## Trim21 – E3 ubiquitin-protein ligase TRIM21, Mus musculus

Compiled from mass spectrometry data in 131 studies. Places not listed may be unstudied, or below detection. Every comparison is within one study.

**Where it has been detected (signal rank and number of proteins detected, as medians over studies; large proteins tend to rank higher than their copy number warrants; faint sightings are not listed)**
- ML-1 cells	#1100 of 7000 (1 study)
- naive CD4+ T cells	#1100 of 4200 (2 studies, 940 to 1300)
- liver sinusoidal endothelial cells	#1900 of 6500 (1 study)
- activated splenocytes	#2000 of 5000 (1 study)
- bone marrow-derived macrophages	#2300 of 6200 (8 studies, middle half 2000 to 2600)
- T cells	#2400 of 6100 (3 studies, 1800 to 4500)
- naive CD8+ T cells	#2000 of 4300 (1 study)
- fetal liver HSPCs	#1900 of 3800 (1 study)
- nucleus pulposus	#2100 of 4300 (1 study)
- B cells	#2700 of 6800 (2 studies, 2200 to 3200)
- small intestine	#2800 of 6900 (1 study)
- visceral adipose tissue	#3200 of 8700 (1 study)
- reticulocytes	#1800 of 2700 (1 study)
- lymph node T cells	#3000 of 7000 (1 study)
- spleen T cells	#2100 of 3300 (1 study)
- spinal cord macrophages	#3300 of 8400 (1 study)
- subcutaneous adipose tissue	#3500 of 8700 (1 study)
- CD4+ T cells	#3100 of 6600 (8 studies, middle half 2400 to 3600)
- CD8+ T cells	#3100 of 6700 (11 studies, middle half 2500 to 3500)
- preosteoclasts	#2900 of 5600 (1 study)
- γδT17 cells	#3100 of 6100 (1 study)
- glomeruli	#3900 of 9700 (1 study)
- hepatoma cells	#3700 of 8600 (1 study)
- activated CD4+ T cells	#2800 of 4600 (2 studies, 2300 to 3200)
- spleen B cells	#3200 of 5900 (2 studies, 3100 to 3300)
- peritoneal macrophages	#3400 of 6800 (1 study)
- pericytes	#3000 of 5000 (1 study)
- blood myeloid cells	#3300 of 6000 (1 study)
- hepatocytes	#3700 of 7700 (2 studies, 3400 to 4100)
- spleen	#3700 of 7500 (9 studies, middle half 3300 to 3800)
- macrophages	#3200 of 5500 (2 studies, 2900 to 3400)
- splenic red pulp macrophages	#3500 of 6400 (1 study)
- forebrain	#3800 of 7600 (1 study)
- bone marrow monocytes	#2800 of 4100 (1 study)
- thymus	#3900 of 7900 (2 studies)
- cultured microglia	#3800 of 7000 (1 study)
- cytotoxic T cells	#3700 of 6700 (4 studies, 3500 to 3800)
- liver	#3800 of 6800 (18 studies, middle half 3200 to 4200)
- subcutaneous white adipose tissue	#3900 of 6900 (2 studies, 3700 to 4000)
- brown adipose tissue	#4200 of 7900 (1 study)
- bone marrow	#4100 of 7600 (2 studies)
- microglia	#4200 of 7000 (5 studies, 3200 to 4800)
- pancreatic islets	#4600 of 8500 (2 studies, 4500 to 4800)
- mast cells	#4100 of 6600 (1 study)
- epididymal white adipose tissue	#4200 of 6700 (2 studies, 4000 to 4400)
- pancreas	#4600 of 7900 (1 study)
- J774A.1 cells	#4000 of 5900 (1 study)
- Th17 cells	#4100 of 6000 (1 study)
- intestine	#4800 of 8000 (1 study)
- bone marrow inflammatory monocytes	#4400 of 6700 (1 study)
- lung	#4400 of 6800 (6 studies, 3500 to 5500)
- kidney glomerulus	#5100 of 8800 (1 study)
- Th2 cells	#4800 of 7200 (1 study)
- adipose tissue	#4500 of 6500 (1 study)
- colon	#5500 of 9400 (2 studies, 5400 to 5700)
- blood progenitor cells	#5300 of 8300 (1 study)
- podocytes	#5100 of 7400 (1 study)
- spermatogonia	#5000 of 7300 (1 study)
- ovary	#5400 of 7900 (1 study)
- kidney	#7000 of 11000 (1 study)

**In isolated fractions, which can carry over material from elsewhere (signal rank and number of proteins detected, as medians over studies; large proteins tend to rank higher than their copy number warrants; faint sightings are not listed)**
- splenic dendritic cells, plasma membrane	#390 of 1400 (1 study)
- bone marrow, cytoplasm	#2000 of 7300 (1 study)

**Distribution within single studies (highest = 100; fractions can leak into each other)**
- cultured microglia 100, microglia 45, BV-2 cells 11

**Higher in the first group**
- Compound 27 Elovl1 inhibitor (5 days) vs vehicle [cytoplasmic fraction of bone marrow cells from INR leukemic mice co-cultured with bone marrow endothelial cells]: 1.6-fold (n=3)
- LPS (24 h) vs untreated, wild type [bone marrow-derived macrophages from mice]: 2-fold (n=3)
- LPS (10 ng/ml, 24 h) vs untreated [bone marrow-derived macrophages differentiated in vitro with M-CSF from C57BL/6J mice]: 1.8-fold (n=4)
- DSS colitis day 10 vs healthy [decellularized extracellular matrix of colon from mice]: 1.8-fold (n=5)
- LPS (24 h) vs untreated, in wild type cells [immortalized adult-derived mouse microglial (IMG) cells]: 2.4-fold (n=3)
- LPS (24 h) vs untreated, in Kdm5b knockout cells [immortalized adult-derived mouse microglial (IMG) cells]: 1.7-fold (n=3)
- sepsis-associated acute kidney injury vs sepsis without kidney injury, both 24 h after LPS [kidney of adult male C57BL/6 mice]: 2.8-fold (n=6)
- liver-specific Uox knockout vs control [kidney of mice with hepatocyte-specific Uox deletion and control mice]: 1.5-fold (n=6)
- Slc6a6 (TauT) knockout vs wild type [Lin-negative leukemia stem cells sorted from spleens of leukemic mice]: 1.8-fold (n=5)
- C26 tumour-bearing cachexia vs PBS control, both vehicle-treated [liver of adult male CD2F1 mice]: 1.5-fold (n=4)
- Neisseria OMVs (50 µg/mL, 24 h) vs PBS [mouse macrophages in culture]: 2.7-fold (n=3)
- LPS (100 ng/ml, 24 h) vs untrained [macrophages differentiated in culture from mouse Hoxb8 progenitors with M-CSF]: 2.4-fold (n=4)
- poly(I:C) (10 µg/ml, 24 h) vs untrained [macrophages differentiated in culture from mouse Hoxb8 progenitors with M-CSF]: 3.4-fold (n=4)
- tirapazamine-resistant subline (kept in 5 µM tirapazamine) vs parental line [mouse MH22a hepatoma cells]: 1.4-fold (n=3)
- cerulein-induced acute pancreatitis vs sham [pancreas of mice]: 1.6-fold (n=6)
- LPS vs untreated, in ROSA control knockout cells [RAW264.7-Dox-Cas9 mouse macrophage cells with Cas9 induced by doxycycline]: 4.6-fold (n=3)
- 4 weeks vs 1 week of age [spleen of C57BL/6J mice]: 1.6-fold (n=10)

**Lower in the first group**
- activated vs naive [primary B cells from mouse lymph nodes]: 2.8-fold (n=3)
- LPS and IL-4 (24 h) vs naive [CD19+ B cells sorted from lymph nodes of adult C57BL/6 mice]: 1.6-fold (n=3)
- anti-CD40 + IL-4 (40 h) vs naive [B cells purified from lymph nodes of adult C57BL/6 mice]: 2-fold (n=3)
- anti-IgM (40 h) vs naive [B cells purified from lymph nodes of adult C57BL/6 mice]: 1.8-fold (n=3)
- anti-IgM + anti-CD40 + IL-4 (40 h) vs naive [B cells purified from lymph nodes of adult C57BL/6 mice]: 1.7-fold (n=3)
- anti-IgM + IL-4 (40 h) vs naive [B cells purified from lymph nodes of adult C57BL/6 mice]: 1.9-fold (n=3)
- CD3/CD28 activation for 24 h vs non-stimulated, empty vector [primary CD4+ T cells from mice transduced with an empty vector]: 1.6-fold (n=4)
- CD3/CD28 activation for 48 h vs non-stimulated, empty vector [primary CD4+ T cells from mice transduced with an empty vector]: 1.8-fold (n=4)
- CD3/CD28 stimulation for 48 h vs not stimulated, Foxk1 knockout [CD8+ T cells from wild-type mice]: 1.8-fold (n=4)
- wild-type C. rodentium-attached cells (6 dpi) vs uninfected [EpCAM+ colonic epithelial cells sorted from distal colon of C57BL/6 mice]: 1.5-fold (n=3)
- CRM12 C. rodentium-attached cells (6 dpi) vs uninfected [EpCAM+ colonic epithelial cells sorted from distal colon of C57BL/6 mice]: 1.9-fold (n=3)
- Kdm5b knockout pool vs wild type, both with LPS for 24 h [immortalized adult-derived mouse microglial (IMG) cells]: 1.8-fold (n=3)
- liver-specific Lonp1 knockout vs wild type [liver of mice]: 1.7-fold (n=3)
- high-fat diet vs normal chow diet [liver of mice]: 1.7-fold (n=8)
- Ube2h conditional knockout (Vav1-Cre) vs wild type [sorted blood reticulocytes of mice]: 1.9-fold (n=3)
- fluvastatin pre-treatment vs none, both LPS + IL-4 in cholesterol-free medium [splenic B cells from adult C57BL/6J mice]: 3.6-fold (n=4)
- activated (CD11a-positive) vs control (CD11a-negative) CD4+ T cells, in wild-type mice [flow-sorted splenic CD4+ T cells from Plasmodium chabaudi-infected mice at day 6 of infection]: 1.6-fold (n=3)

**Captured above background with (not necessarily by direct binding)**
- anti-EZH2 pull-down vs IgG control [immunoprecipitates from the cytoplasmic fraction of mouse B16 melanoma cells]: quantified only in EZH2 IP (n=3)
- anti-RBM5 mouse antibody pull-down vs no-antibody control, R6/2 model [brain tissue of wild-type and R6/2 Huntington's disease model mice, co-immunoprecipitation]: quantified only in HD RBM5 mouse Ab (n=4)
- anti-GR pull-down vs IgG pull-down, in wild-type cells [anti-GR ChIP pull-downs from mouse embryonic fibroblasts]: quantified only in wild-type GR (n=3)
- tagged Ago2 pull-down vs untagged control [anti-FLAG immunoprecipitates from mouse embryonic stem cells]: quantified only in Ago2 bait (n=3)
- anti-Z-AAT immunoprecipitation in PiZ mice vs in wild-type mice [anti-human alpha-1 antitrypsin immunoprecipitates from livers of male C57BL/6J mice]: 2.5-fold (n=4)

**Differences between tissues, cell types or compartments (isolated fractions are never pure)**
- kidney vs liver, ZT4 [Mus musculus nuclear extract]: 3.2-fold lower (n=3)
- kidney vs liver, ZT7 [Mus musculus nuclear extract]: 3.1-fold lower (n=3)
- kidney vs liver, ZT10 [Mus musculus nuclear extract]: 3.4-fold lower (n=3)
- lung vs liver, ZT7 [Mus musculus nuclear extract]: 1.7-fold lower (n=3)
- exosomes vs parental cell lysate [Mus musculus T-cell blasts]: 3.6-fold higher (n=3)